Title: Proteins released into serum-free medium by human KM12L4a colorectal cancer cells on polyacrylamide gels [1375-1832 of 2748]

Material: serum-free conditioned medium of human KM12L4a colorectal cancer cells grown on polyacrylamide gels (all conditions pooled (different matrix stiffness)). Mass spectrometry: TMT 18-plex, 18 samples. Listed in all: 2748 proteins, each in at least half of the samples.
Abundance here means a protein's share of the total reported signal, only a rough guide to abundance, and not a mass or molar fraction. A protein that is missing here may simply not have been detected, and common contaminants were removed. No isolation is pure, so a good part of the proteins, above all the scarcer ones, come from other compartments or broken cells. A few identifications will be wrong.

1375. ARF5 – ADP-ribosylation factor 5	110 ppm
1376. PDAP1 – 28 kDa heat- and acid-stable phosphoprotein	110 ppm
1377. NLN – Neurolysin, mitochondrial	110 ppm
1378. PPP6R3 – Serine/threonine-protein phosphatase 6 regulatory subunit 3	110 ppm
1379. CCDC47 – PAT complex subunit CCDC47	110 ppm
1380. MMP1 – Interstitial collagenase	110 ppm
1381. TMEM109 – Voltage-gated monoatomic cation channel TMEM109	110 ppm
1382. NCR3LG1 – Natural cytotoxicity triggering receptor 3 ligand 1	110 ppm
1383. DCUN1D1 – DCN1-like protein 1	110 ppm
1384. NUP50 – Nuclear pore complex protein Nup50	100 ppm
1385. ARMT1 – Damage-control phosphatase ARMT1	100 ppm
1386. CDC5L – Cell division cycle 5-like protein	100 ppm
1387. DCTN2 – Dynactin subunit 2	100 ppm
1388. DRG2 – Developmentally-regulated GTP-binding protein 2	100 ppm
1389. GPHN – Gephyrin	100 ppm
1390. TUBB – Tubulin beta chain	100 ppm
1391. GFM1 – Elongation factor G, mitochondrial	100 ppm
1392. GMFB – Glia maturation factor beta	100 ppm
1393. SQOR – Sulfide:quinone oxidoreductase, mitochondrial	100 ppm
1394. CTBS – Di-N-acetylchitobiase	100 ppm
1395. KMT2C – Histone-lysine N-methyltransferase 2C	100 ppm
1396. PRDX4 – Peroxiredoxin-4	100 ppm
1397. SERPINI1 – Neuroserpin	100 ppm
1398. ALYREF – THO complex subunit 4	100 ppm
1399. ASS1 – Argininosuccinate synthase	100 ppm
1400. PRPF38B – Pre-mRNA-splicing factor 38B	100 ppm
1401. PPIL1 – Peptidyl-prolyl cis-trans isomerase-like 1	100 ppm
1402. ILK – Scaffold protein ILK	100 ppm
1403. PES1 – Pescadillo homolog	100 ppm
1404. TOMM34 – Mitochondrial import receptor subunit TOM34	100 ppm
1405. SEPTIN8 – Septin-8	100 ppm
1406. ALDH7A1 – Alpha-aminoadipic semialdehyde dehydrogenase	100 ppm
1407. B4GALT4 – Beta-1,4-galactosyltransferase 4	100 ppm
1408. TMA7/TMA7B – Translation machinery-associated protein 7	100 ppm
1409. ZNF638 – Zinc finger protein 638	100 ppm
1410. SNX2 – Sorting nexin-2	100 ppm
1411. GLS – Glutaminase kidney isoform, mitochondrial	100 ppm
1412. RPL36 – Large ribosomal subunit protein eL36	100 ppm
1413. ATRN – Attractin	100 ppm
1414. VTA1 – Vacuolar protein sorting-associated protein VTA1 homolog	100 ppm
1415. FAS – Tumor necrosis factor receptor superfamily member 6	100 ppm
1416. CTH – Cystathionine gamma-lyase	99 ppm
1417. UBLCP1 – Ubiquitin-like domain-containing CTD phosphatase 1	99 ppm
1418. BDH1 – D-beta-hydroxybutyrate dehydrogenase, mitochondrial	99 ppm
1419. STAU1 – Double-stranded RNA-binding protein Staufen homolog 1	99 ppm
1420. ALDH2 – Aldehyde dehydrogenase, mitochondrial	99 ppm
1421. RBBP4 – Histone-binding protein RBBP4	99 ppm
1422. DNMT1 – DNA (cytosine-5)-methyltransferase 1	99 ppm
1423. ASH2L – Set1/Ash2 histone methyltransferase complex subunit ASH2	99 ppm
1424. RBM8A – RNA-binding protein 8A	99 ppm
1425. MIA3 – Transport and Golgi organization protein 1 homolog	99 ppm
1426. EGFR – Epidermal growth factor receptor	98 ppm
1427. PLXNB2 – Plexin-B2	98 ppm
1428. KIFC1 – Kinesin-like protein KIFC1	98 ppm
1429. SH3KBP1 – SH3 domain-containing kinase-binding protein 1	98 ppm
1430. CRELD2 – Protein disulfide isomerase CRELD2	98 ppm
1431. HCFC1 – Host cell factor 1	97 ppm
1432. ATP5PB – ATP synthase peripheral stalk subunit b, mitochondrial	97 ppm
1433. PPIL3 – Peptidyl-prolyl cis-trans isomerase-like 3	97 ppm
1434. MYCBP2 – E3 ubiquitin-protein ligase MYCBP2	97 ppm
1435. DECR1 – 2,4-dienoyl-CoA reductase [(3E)-enoyl-CoA-producing], mitochondrial	97 ppm
1436. SH2D4A – SH2 domain-containing protein 4A	97 ppm
1437. SLC16A1 – Monocarboxylate transporter 1	97 ppm
1438. B3GNT2 – N-acetyllactosaminide beta-1,3-N-acetylglucosaminyltransferase 2	96 ppm
1439. CMBL – Carboxymethylenebutenolidase homolog	96 ppm
1440. FUBP3 – Far upstream element-binding protein 3	96 ppm
1441. CUL4B – Cullin-4B	96 ppm
1442. UBE2N/UBE2NL – Ubiquitin-conjugating enzyme E2 N	96 ppm
1443. TMED4 – Transmembrane emp24 domain-containing protein 4	96 ppm
1444. CRIM1 – Cysteine-rich motor neuron 1 protein	96 ppm
1445. PPAN – Suppressor of SWI4 1 homolog	95 ppm
1446. ECHDC1 – Ethylmalonyl-CoA decarboxylase	95 ppm
1447. BTD – Biotinidase	95 ppm
1448. LZIC – Protein LZIC	94 ppm
1449. EIF4E – Eukaryotic translation initiation factor 4E	94 ppm
1450. SNRPE – Small nuclear ribonucleoprotein E	94 ppm
1451. RPL29 – Large ribosomal subunit protein eL29	94 ppm
1452. FABP3 – Fatty acid-binding protein, heart	94 ppm, found in 17 of 18
1453. OCLN – Occludin	94 ppm
1454. DDX39A – ATP-dependent RNA helicase DDX39A	94 ppm
1455. RRM1 – Ribonucleoside-diphosphate reductase large subunit	94 ppm
1456. CASP3 – Caspase-3	93 ppm
1457. IGF2BP2 – Insulin-like growth factor 2 mRNA-binding protein 2	93 ppm
1458. ALDH3A2 – Aldehyde dehydrogenase family 3 member A2	93 ppm
1459. LOXL1 – Lysyl oxidase homolog 1	93 ppm
1460. SUPT5H – Transcription elongation factor SPT5	93 ppm
1461. UQCR10 – Cytochrome b-c1 complex subunit 9	93 ppm
1462. GAK – Cyclin-G-associated kinase	93 ppm
1463. STXBP3 – Syntaxin-binding protein 3	93 ppm
1464. SPR – Sepiapterin reductase	92 ppm
1465. JAG1 – Protein jagged-1	92 ppm
1466. WTAP – Pre-mRNA-splicing regulator WTAP	92 ppm
1467. CLNS1A – Methylosome subunit pICln	91 ppm
1468. RANBP2/RGPD3/RGPD4 – E3 SUMO-protein ligase RanBP2	91 ppm
1469. SAP18 – Histone deacetylase complex subunit SAP18	91 ppm
1470. HEBP2 – Heme-binding protein 2	91 ppm
1471. CDK6 – Cyclin-dependent kinase 6	91 ppm
1472. ATXN2 – Ataxin-2	91 ppm
1473. MYG1 – MYG1 exonuclease	91 ppm
1474. RPL14 – Large ribosomal subunit protein eL14	91 ppm
1475. ERLIN1 – Erlin-1	91 ppm
1476. HSD17B10 – 3-hydroxyacyl-CoA dehydrogenase type-2	90 ppm
1477. CPSF1 – Cleavage and polyadenylation specificity factor subunit 1	90 ppm
1478. NCBP1 – Nuclear cap-binding protein subunit 1	90 ppm
1479. FKBP10 – Peptidyl-prolyl cis-trans isomerase FKBP10	90 ppm
1480. LNPEP – Leucyl-cystinyl aminopeptidase	90 ppm
1481. SEC23A – Protein transport protein Sec23A	89 ppm
1482. OSBPL8 – Oxysterol-binding protein-related protein 8	89 ppm
1483. RBM17 – Splicing factor 45	89 ppm
1484. RRP15 – RRP15-like protein	89 ppm
1485. KIF2A – Kinesin-like protein KIF2A	89 ppm
1486. SNRNP40 – U5 small nuclear ribonucleoprotein 40 kDa protein	88 ppm
1487. B4GALT1 – Beta-1,4-galactosyltransferase 1	88 ppm
1488. RAB18 – Ras-related protein Rab-18	88 ppm
1489. MCM5 – DNA replication licensing factor MCM5	88 ppm
1490. GDI1 – Rab GDP dissociation inhibitor alpha	88 ppm
1491. CPOX – Oxygen-dependent coproporphyrinogen-III oxidase, mitochondrial	88 ppm
1492. PITRM1 – Presequence protease, mitochondrial	88 ppm
1493. LMAN1 – Protein ERGIC-53	88 ppm
1494. EIF6 – Eukaryotic translation initiation factor 6	88 ppm
1495. CEMIP2 – Cell surface hyaluronidase CEMIP2	88 ppm
1496. YLPM1 – YLP motif-containing protein 1	88 ppm
1497. NOP58 – Nucleolar protein 58	87 ppm
1498. TOR1B – Torsin-1B	87 ppm
1499. ALAD – Delta-aminolevulinic acid dehydratase	87 ppm
1500. LTBP4 – Latent-transforming growth factor beta-binding protein 4	87 ppm
1501. PDPR – Pyruvate dehydrogenase phosphatase regulatory subunit, mitochondrial	87 ppm
1502. PLAA – Phospholipase A-2-activating protein	86 ppm
1503. PSMD4/PIPSL – 26S proteasome non-ATPase regulatory subunit 4	86 ppm
1504. PAK2 – Serine/threonine-protein kinase PAK 2	86 ppm
1505. GMPPB – Mannose-1-phosphate guanylyltransferase catalytic subunit beta	86 ppm
1506. U2SURP – U2 snRNP-associated SURP motif-containing protein	86 ppm
1507. OGFR – Opioid growth factor receptor	86 ppm
1508. MMP15 – Matrix metalloproteinase-15	85 ppm
1509. COPE – Coatomer subunit epsilon	85 ppm
1510. ANLN – Anillin	85 ppm
1511. PDCD4 – Programmed cell death protein 4	85 ppm
1512. SEZ6L2 – Seizure 6-like protein 2	84 ppm
1513. MYO1E – Unconventional myosin-Ie	84 ppm
1514. DDX42 – ATP-dependent RNA helicase DDX42	84 ppm
1515. EXOSC10 – Exosome complex component 10	84 ppm
1516. FKBP9/FKBP9P1 – Peptidyl-prolyl cis-trans isomerase FKBP9	83 ppm
1517. ASL – Argininosuccinate lyase	83 ppm
1518. CUL5 – Cullin-5	83 ppm
1519. PRP4K – Serine/threonine-protein kinase PRP4 homolog	83 ppm
1520. BPTF – Nucleosome-remodeling factor subunit BPTF	83 ppm
1521. PDGFRL – Platelet-derived growth factor receptor-like protein	82 ppm
1522. DHX29 – ATP-dependent RNA helicase DHX29	82 ppm
1523. SNX5 – Sorting nexin-5	82 ppm
1524. MPST – 3-mercaptopyruvate sulfurtransferase	82 ppm
1525. CDC40 – Pre-mRNA-processing factor 17	82 ppm
1526. PNN – Pinin	82 ppm
1527. F3 – Tissue factor	82 ppm
1528. LRP6 – Low-density lipoprotein receptor-related protein 6	82 ppm
1529. TWF2 – Twinfilin-2	82 ppm
1530. LETM1 – Mitochondrial proton/calcium exchanger protein	82 ppm
1531. STRBP – Spermatid perinuclear RNA-binding protein	82 ppm
1532. AK3 – GTP:AMP phosphotransferase AK3, mitochondrial	82 ppm
1533. SNRPD1 – Small nuclear ribonucleoprotein Sm D1	81 ppm
1534. RPAP3 – RNA polymerase II-associated protein 3	81 ppm
1535. MAN2B2 – Epididymis-specific alpha-mannosidase	80 ppm
1536. NAA10/NAA11 – N-alpha-acetyltransferase 10	80 ppm
1537. RAD21 – Double-strand-break repair protein rad21 homolog	80 ppm
1538. ATG16L1 – Autophagy-related protein 16-1	79 ppm
1539. CSTB – Cystatin-B	79 ppm
1540. ISOC1 – Isochorismatase domain-containing protein 1	79 ppm
1541. ADK – Adenosine kinase	79 ppm
1542. GMPR2 – GMP reductase 2	79 ppm
1543. RPL7L1 – Ribosomal protein uL30-like	79 ppm
1544. NCOA5 – Nuclear receptor coactivator 5	79 ppm
1545. ASPH – Aspartyl/asparaginyl beta-hydroxylase	79 ppm
1546. SON – Protein SON	79 ppm
1547. SORL1 – Sortilin-related receptor	79 ppm
1548. HTATSF1 – 17S U2 SnRNP complex component HTATSF1	78 ppm
1549. ARPC5 – Actin-related protein 2/3 complex subunit 5	78 ppm
1550. SLC25A13 – Electrogenic aspartate/glutamate antiporter SLC25A13, mitochondrial	78 ppm
1551. PRKACB/PRKACA – cAMP-dependent protein kinase catalytic subunit beta	78 ppm
1552. RPF2 – Ribosome production factor 2 homolog	78 ppm
1553. ATP6V1G1 – V-type proton ATPase subunit G 1	78 ppm
1554. RPS27 – Small ribosomal subunit protein eS27	78 ppm
1555. AACS – Acetoacetyl-CoA synthetase	77 ppm
1556. TWSG1 – Twisted gastrulation protein homolog 1	77 ppm
1557. DHCR7 – 7-dehydrocholesterol reductase	77 ppm
1558. TSPAN6 – Tetraspanin-6	77 ppm
1559. FGFRL1 – Fibroblast growth factor receptor-like 1	77 ppm
1560. LIMA1 – LIM domain and actin-binding protein 1	77 ppm
1561. NECTIN2 – Nectin-2	76 ppm
1562. SRRM1 – Serine/arginine repetitive matrix protein 1	76 ppm
1563. PCDHGA10 – Protocadherin gamma-A10	76 ppm
1564. SEC23IP – SEC23-interacting protein	76 ppm
1565. ACSL4 – Long-chain-fatty-acid--CoA ligase 4	76 ppm
1566. CHP1 – Calcineurin B homologous protein 1	76 ppm
1567. TAX1BP1 – Tax1-binding protein 1	75 ppm
1568. TRA2B – Transformer-2 protein homolog beta	75 ppm
1569. PHLDA1 – Pleckstrin homology-like domain family A member 1	75 ppm
1570. MYO6 – Unconventional myosin-VI	75 ppm
1571. NUDT4/NUDT4B/NUDT11/… – Diphosphoinositol polyphosphate phosphohydrolase 2	75 ppm
1572. ACBD3 – Golgi resident protein GCP60	75 ppm
1573. PLEK2 – Pleckstrin-2	75 ppm
1574. EIF2AK2 – Interferon-induced, double-stranded RNA-activated protein kinase	75 ppm
1575. ZFR – Zinc finger RNA-binding protein	74 ppm
1576. COPS3 – COP9 signalosome complex subunit 3	73 ppm
1577. MRI1 – Methylthioribose-1-phosphate isomerase	73 ppm
1578. KLK6 – Kallikrein-6	73 ppm
1579. PSMB8 – Proteasome subunit beta type-8	73 ppm
1580. DIP2B – Disco-interacting protein 2 homolog B	73 ppm
1581. PSMG2 – Proteasome assembly chaperone 2	73 ppm
1582. ROR1/ROR2 – Inactive tyrosine-protein kinase transmembrane receptor ROR1	73 ppm
1583. CNN2 – Calponin-2	73 ppm
1584. PSMC4 – 26S proteasome regulatory subunit 6B	73 ppm
1585. PLCB3 – 1-phosphatidylinositol 4,5-bisphosphate phosphodiesterase beta-3	73 ppm
1586. PRDX3 – Thioredoxin-dependent peroxide reductase, mitochondrial	73 ppm
1587. POGLUT1 – Protein O-glucosyltransferase 1	73 ppm
1588. POP1 – Ribonucleases P/MRP protein subunit POP1	73 ppm
1589. ARFIP1 – Arfaptin-1	73 ppm
1590. NCSTN – Nicastrin	73 ppm
1591. COPS6 – COP9 signalosome complex subunit 6	72 ppm
1592. PPIG – Peptidyl-prolyl cis-trans isomerase G	72 ppm
1593. DENR – Density-regulated protein	72 ppm
1594. GLTP – Glycolipid transfer protein	72 ppm
1595. SEC22B – Vesicle-trafficking protein SEC22b	72 ppm
1596. EPB41 – Protein 4.1	72 ppm
1597. PPP2R5D – Serine/threonine-protein phosphatase 2A 56 kDa regulatory subunit delta isoform	72 ppm
1598. DYNC1I2 – Cytoplasmic dynein 1 intermediate chain 2	71 ppm
1599. FAM107B – Protein FAM107B	71 ppm
1600. SRPRA – Signal recognition particle receptor subunit alpha	71 ppm
1601. RWDD1 – RWD domain-containing protein 1	71 ppm
1602. POLD1 – DNA polymerase delta catalytic subunit	71 ppm
1603. PKP3 – Plakophilin-3	70 ppm
1604. PRSS22 – Brain-specific serine protease 4	70 ppm
1605. URI1 – Unconventional prefoldin RPB5 interactor 1	70 ppm
1606. MAP2K1 – Dual specificity mitogen-activated protein kinase kinase 1	70 ppm
1607. EXT1 – Exostosin-1	70 ppm
1608. UBA2 – SUMO-activating enzyme subunit 2	70 ppm
1609. CHMP4A – Charged multivesicular body protein 4a	70 ppm
1610. SLC1A5 – Neutral amino acid transporter B(0)	70 ppm
1611. C11orf54 – Ester hydrolase C11orf54	69 ppm
1612. TP53BP1 – TP53-binding protein 1	69 ppm
1613. GAS6 – Growth arrest-specific protein 6	69 ppm
1614. CBX1 – Chromobox protein homolog 1	69 ppm
1615. KPNA1 – Importin subunit alpha-5	69 ppm
1616. UBAP2 – Ubiquitin-associated protein 2	69 ppm
1617. ACAT2 – Acetyl-CoA acetyltransferase, cytosolic	69 ppm
1618. FANCI – Fanconi anemia group I protein	69 ppm
1619. CPSF7 – Cleavage and polyadenylation specificity factor subunit 7	69 ppm
1620. SMARCE1 – SWI/SNF-related matrix-associated actin-dependent regulator of chromatin subfamily E member 1	68 ppm
1621. GNPNAT1 – Glucosamine 6-phosphate N-acetyltransferase	68 ppm
1622. PDXK – Pyridoxal kinase	68 ppm
1623. PYCR1 – Pyrroline-5-carboxylate reductase 1, mitochondrial	68 ppm
1624. TRIM33 – E3 ubiquitin-protein ligase TRIM33	67 ppm
1625. MOGS – Mannosyl-oligosaccharide glucosidase	67 ppm
1626. DIABLO – Diablo IAP-binding mitochondrial protein	67 ppm
1627. PSMD7 – 26S proteasome non-ATPase regulatory subunit 7	67 ppm
1628. MANEA – Glycoprotein endo-alpha-1,2-mannosidase	67 ppm
1629. SETD3 – Actin-histidine N-methyltransferase	67 ppm
1630. CCNB1 – G2/mitotic-specific cyclin-B1	67 ppm
1631. EPB41L1 – Band 4.1-like protein 1	67 ppm
1632. NNT – NAD(P) transhydrogenase, mitochondrial	66 ppm
1633. UQCRC1 – Cytochrome b-c1 complex subunit 1, mitochondrial	66 ppm
1634. SCFD1 – Sec1 family domain-containing protein 1	66 ppm
1635. CRYZ – Quinone oxidoreductase	66 ppm
1636. CCDC86 – Coiled-coil domain-containing protein 86	66 ppm
1637. CHID1 – Chitinase domain-containing protein 1	66 ppm
1638. THOC3 – THO complex subunit 3	66 ppm
1639. CGN – Cingulin	65 ppm
1640. RTN4 – Reticulon-4	65 ppm
1641. ENPP2 – Autotaxin	65 ppm, found in 17 of 18
1642. NRAS – GTPase NRas	65 ppm
1643. U2AF1 – Splicing factor U2AF 35 kDa subunit	65 ppm
1644. USP9X – Ubiquitin carboxyl-terminal hydrolase 9X	65 ppm
1645. VGF – Neurosecretory protein VGF	65 ppm
1646. CWC27 – Spliceosome-associated protein CWC27 homolog	65 ppm
1647. UQCRH – Cytochrome b-c1 complex subunit 6, mitochondrial	65 ppm
1648. ADPRS – ADP-ribosylhydrolase ARH3	65 ppm
1649. DGCR2 – Integral membrane protein DGCR2/IDD	65 ppm
1650. EIF4E2 – Eukaryotic translation initiation factor 4E type 2	64 ppm
1651. PRKAR2A – cAMP-dependent protein kinase type II-alpha regulatory subunit	64 ppm
1652. S100A16 – Protein S100-A16	64 ppm
1653. VASP – Vasodilator-stimulated phosphoprotein	64 ppm
1654. CCN1 – CCN family member 1	64 ppm
1655. SNW1 – SNW domain-containing protein 1	64 ppm
1656. NOSIP – Nitric oxide synthase-interacting protein	64 ppm
1657. WASF2 – Actin-binding protein WASF2	64 ppm
1658. GPC1 – Glypican-1	63 ppm
1659. IDI1 – Isopentenyl-diphosphate Delta-isomerase 1	63 ppm
1660. NUP58 – Nucleoporin p58/p45	63 ppm
1661. LIG1 – DNA ligase 1	63 ppm
1662. FNBP1L – Formin-binding protein 1-like	63 ppm
1663. HDGFL2 – Hepatoma-derived growth factor-related protein 2	63 ppm
1664. CZIB – CXXC motif containing zinc binding protein	63 ppm
1665. GBE1 – 1,4-alpha-glucan-branching enzyme	63 ppm
1666. PROCR – Endothelial protein C receptor	63 ppm
1667. CTNND1 – Catenin delta-1	63 ppm
1668. YKT6 – Synaptobrevin homolog YKT6	62 ppm
1669. CRYBG1 – Beta/gamma crystallin domain-containing protein 1	62 ppm
1670. PUS7 – Pseudouridylate synthase 7 homolog	62 ppm
1671. BAG2 – BAG family molecular chaperone regulator 2	62 ppm
1672. SCRN1 – Secernin-1	62 ppm
1673. MAD1L1 – Mitotic spindle assembly checkpoint protein MAD1	62 ppm
1674. THOC2 – THO complex subunit 2	62 ppm
1675. ENPP4 – Bis(5'-adenosyl)-triphosphatase ENPP4	61 ppm
1676. CCDC12 – Coiled-coil domain-containing protein 12	61 ppm
1677. FAM234A – Protein FAM234A	61 ppm
1678. NSUN2 – RNA cytosine C(5)-methyltransferase NSUN2	61 ppm
1679. PCYT2 – Ethanolamine-phosphate cytidylyltransferase	61 ppm
1680. UFC1 – Ubiquitin-fold modifier-conjugating enzyme 1	61 ppm
1681. DERA – Deoxyribose-phosphate aldolase	61 ppm
1682. STT3B – Dolichyl-diphosphooligosaccharide--protein glycosyltransferase subunit STT3B	61 ppm
1683. MRRF – Ribosome-recycling factor, mitochondrial	61 ppm
1684. NUP160 – Nuclear pore complex protein Nup160	61 ppm
1685. NMD3 – 60S ribosomal export protein NMD3	61 ppm
1686. CSK – Tyrosine-protein kinase CSK	60 ppm
1687. USP7 – Ubiquitin carboxyl-terminal hydrolase 7	60 ppm
1688. METRNL – Meteorin-like protein	60 ppm
1689. NUDT9 – ADP-ribose pyrophosphatase, mitochondrial	60 ppm
1690. GOLGA3 – Golgin subfamily A member 3	60 ppm
1691. CHERP – Calcium homeostasis endoplasmic reticulum protein	60 ppm
1692. CARHSP1 – Calcium-regulated heat-stable protein 1	60 ppm
1693. TMED9 – Transmembrane emp24 domain-containing protein 9	60 ppm
1694. SYMPK – Symplekin	59 ppm
1695. GNAI2/GNAI1 – Guanine nucleotide-binding protein G(i) subunit alpha-2	59 ppm
1696. NAGA – Alpha-N-acetylgalactosaminidase	59 ppm
1697. SEMA4D – Semaphorin-4D	59 ppm
1698. BROX – BRO1 domain-containing protein BROX	59 ppm
1699. MATN2 – Matrilin-2	59 ppm
1700. LIPH – Lipase member H	59 ppm
1701. GATD3 – Glutamine amidotransferase-like class 1 domain-containing protein 3, mitochondrial	59 ppm
1702. TST – Thiosulfate sulfurtransferase	59 ppm
1703. PUM1/PUM2 – Pumilio homolog 1	58 ppm
1704. PYCR2 – Pyrroline-5-carboxylate reductase 2	58 ppm
1705. IPO4 – Importin-4	58 ppm
1706. POLR1A – DNA-directed RNA polymerase I subunit RPA1	58 ppm
1707. SH3BGRL3 – SH3 domain-binding glutamic acid-rich-like protein 3	58 ppm
1708. EMG1 – Ribosomal RNA small subunit methyltransferase NEP1	58 ppm
1709. SCAF11 – Protein SCAF11	58 ppm
1710. SNRPD3 – Small nuclear ribonucleoprotein Sm D3	58 ppm
1711. NIBAN1 – Protein Niban 1	58 ppm
1712. FAT3 – Protocadherin Fat 3	58 ppm, found in 16 of 18
1713. SHTN1 – Shootin-1	57 ppm
1714. HK2 – Hexokinase-2	57 ppm
1715. RAP1A – Ras-related protein Rap-1A	57 ppm
1716. HMOX2 – Heme oxygenase 2	57 ppm
1717. LGI2 – Leucine-rich repeat LGI family member 2	57 ppm
1718. STUB1 – E3 ubiquitin-protein ligase CHIP	57 ppm
1719. CDK12/PHF20L1 – Cyclin-dependent kinase 12	57 ppm
1720. UQCRB – Cytochrome b-c1 complex subunit 7	57 ppm
1721. SDF2 – Stromal cell-derived factor 2	56 ppm
1722. PDCD11 – Protein RRP5 homolog	56 ppm
1723. DDX19A – ATP-dependent RNA helicase DDX19A	56 ppm
1724. NRP2 – Neuropilin-2	56 ppm
1725. RALB – Ras-related protein Ral-B	56 ppm
1726. SRM – Spermidine synthase	56 ppm
1727. TNPO3 – Transportin-3	56 ppm
1728. TAOK3 – Serine/threonine-protein kinase TAO3	56 ppm
1729. SERF2 – Small EDRK-rich factor 2	55 ppm
1730. CFDP1 – Craniofacial development protein 1	55 ppm
1731. CNOT3 – CCR4-NOT transcription complex subunit 3	55 ppm
1732. DOCK5/DOCK1 – Dedicator of cytokinesis protein 5	55 ppm
1733. MOV10 – Helicase MOV-10	55 ppm
1734. HBS1L – HBS1-like protein	55 ppm
1735. P3H1 – Prolyl 3-hydroxylase 1	55 ppm
1736. PCMT1 – Protein-L-isoaspartate(D-aspartate) O-methyltransferase	55 ppm
1737. LUC7L – Putative RNA-binding protein Luc7-like 1	55 ppm
1738. STAMBP – STAM-binding protein	55 ppm
1739. NENF – Neudesin	55 ppm
1740. UBE2V2/UBE2V1 – Ubiquitin-conjugating enzyme E2 variant 2	55 ppm
1741. HMCN1 – Hemicentin-1	55 ppm
1742. PPP4R3A – Serine/threonine-protein phosphatase 4 regulatory subunit 3A	54 ppm
1743. LAMP2 – Lysosome-associated membrane glycoprotein 2	54 ppm
1744. KIF11 – Kinesin-like protein KIF11	54 ppm
1745. CD2AP – CD2-associated protein	54 ppm
1746. GATM – Glycine amidinotransferase, mitochondrial	54 ppm
1747. SWAP70 – Switch-associated protein 70	54 ppm
1748. PLD3 – 5'-3' exonuclease PLD3	54 ppm
1749. CRLF3 – Cytokine receptor-like factor 3	54 ppm
1750. COASY – Bifunctional coenzyme A synthase	53 ppm
1751. PLPBP – Pyridoxal phosphate homeostasis protein	53 ppm
1752. GRHPR – Glyoxylate reductase/hydroxypyruvate reductase	53 ppm
1753. REXO2 – Oligoribonuclease, mitochondrial	53 ppm
1754. TNFRSF11B – Tumor necrosis factor receptor superfamily member 11B	53 ppm
1755. TBRG4 – FAST kinase domain-containing protein 4	53 ppm
1756. ARSA – Arylsulfatase A	53 ppm
1757. RNPS1 – RNA-binding protein with serine-rich domain 1	53 ppm
1758. TIAL1 – Nucleolysin TIAR	52 ppm
1759. SECTM1 – Secreted and transmembrane protein 1	52 ppm
1760. NIPBL – Nipped-B-like protein	52 ppm
1761. HABP2 – Factor VII-activating protease	52 ppm
1762. SUPT6H – Transcription elongation factor SPT6	52 ppm
1763. GIGYF2 – GRB10-interacting GYF protein 2	52 ppm
1764. CBFB – Core-binding factor subunit beta	52 ppm
1765. NDUFS1 – NADH-ubiquinone oxidoreductase 75 kDa subunit, mitochondrial	52 ppm
1766. SCRIB – Protein scribble homolog	52 ppm
1767. SCAF4 – SR-related and CTD-associated factor 4	51 ppm
1768. SLC27A2 – Long-chain fatty acid transport protein 2	51 ppm
1769. NPEPL1 – Probable aminopeptidase NPEPL1	51 ppm
1770. GTPBP1 – GTP-binding protein 1	51 ppm
1771. MYO1B – Unconventional myosin-Ib	51 ppm
1772. CDC73 – Parafibromin	51 ppm
1773. MACF1 – Microtubule-actin cross-linking factor 1, isoforms 1/2/3/4/5	51 ppm
1774. UAP1 – UDP-N-acetylhexosamine pyrophosphorylase	51 ppm
1775. PRCP – Lysosomal Pro-X carboxypeptidase	51 ppm
1776. EPHA4 – Ephrin type-A receptor 4	50 ppm
1777. CELF1 – CUGBP Elav-like family member 1	50 ppm
1778. STK10 – Serine/threonine-protein kinase 10	50 ppm
1779. SDF2L1 – Stromal cell-derived factor 2-like protein 1	50 ppm
1780. PFDN5 – Prefoldin subunit 5	50 ppm
1781. GFUS – GDP-L-fucose synthase	50 ppm
1782. SKIC8 – Superkiller complex protein 8	50 ppm
1783. ACTL6A – Actin-like protein 6A	50 ppm
1784. WBP11 – WW domain-binding protein 11	50 ppm
1785. PGLS – 6-phosphogluconolactonase	50 ppm
1786. PRKAG1/PRKAG2 – 5'-AMP-activated protein kinase subunit gamma-1	50 ppm
1787. UTP20 – Small subunit processome component 20 homolog	50 ppm
1788. TSFM – Elongation factor Ts, mitochondrial	50 ppm
1789. WDHD1 – WD repeat and HMG-box DNA-binding protein 1	50 ppm
1790. DBNL – Drebrin-like protein	50 ppm
1791. DFFA – DNA fragmentation factor subunit alpha	50 ppm
1792. COL11A1 – Collagen alpha-1(XI) chain	49 ppm, found in 17 of 18
1793. DNAJA3 – DnaJ homolog subfamily A member 3, mitochondrial	49 ppm
1794. USP10 – Ubiquitin carboxyl-terminal hydrolase 10	49 ppm
1795. CAAP1 – Caspase activity and apoptosis inhibitor 1	49 ppm
1796. ARSB – Arylsulfatase B	49 ppm
1797. NCAPD2 – Condensin complex subunit 1	49 ppm
1798. SRSF10 – Serine/arginine-rich splicing factor 10	49 ppm
1799. AP3M1 – AP-3 complex subunit mu-1	49 ppm
1800. PLA2G15 – Lysosomal phospholipase A and acyltransferase	49 ppm
1801. TOP2B – DNA topoisomerase 2-beta	49 ppm
1802. LEO1 – RNA polymerase-associated protein LEO1	49 ppm
1803. IL6ST – Interleukin-6 receptor subunit beta	49 ppm
1804. WDR3 – WD repeat-containing protein 3	49 ppm
1805. MARF1 – Meiosis regulator and mRNA stability factor 1	49 ppm
1806. ADRM1 – Proteasomal ubiquitin receptor ADRM1	48 ppm
1807. STK4/STK3 – Serine/threonine-protein kinase 4	48 ppm
1808. RHOA/RHOC – Transforming protein RhoA	48 ppm
1809. PEG10 – Retrotransposon-derived protein PEG10	48 ppm
1810. GIPC2 – PDZ domain-containing protein GIPC2	48 ppm
1811. NPTN – Neuroplastin	47 ppm
1812. GRWD1 – Glutamate-rich WD repeat-containing protein 1	47 ppm
1813. LSM12 – Protein LSM12	47 ppm
1814. ACP1 – Low molecular weight phosphotyrosine protein phosphatase	47 ppm
1815. AREG – Amphiregulin	47 ppm
1816. GNPDA2 – Glucosamine-6-phosphate deaminase 2	47 ppm
1817. TGFB1 – Transforming growth factor beta-1 proprotein	47 ppm
1818. DUS2 – tRNA-dihydrouridine(20) synthase [NAD(P)+]-like	47 ppm
1819. GLCE – D-glucuronyl C5-epimerase	47 ppm
1820. STX12 – Syntaxin-12	47 ppm
1821. ADD1 – Alpha-adducin	47 ppm
1822. ASCC3 – Activating signal cointegrator 1 complex subunit 3	46 ppm
1823. DIS3 – Exosome complex exonuclease RRP44	46 ppm
1824. RRS1 – Ribosome biogenesis regulatory protein homolog	46 ppm
1825. RTCA – RNA 3'-terminal phosphate cyclase	46 ppm
1826. IWS1 – Protein IWS1 homolog	46 ppm
1827. TACC2 – Transforming acidic coiled-coil-containing protein 2	46 ppm
1828. COPS7B – COP9 signalosome complex subunit 7b	46 ppm
1829. UBA5 – Ubiquitin-like modifier-activating enzyme 5	46 ppm
1830. TFAM – Transcription factor A, mitochondrial	46 ppm
1831. YTHDC1 – YTH domain-containing protein 1	46 ppm
1832. SRP19 – Signal recognition particle 19 kDa protein	45 ppm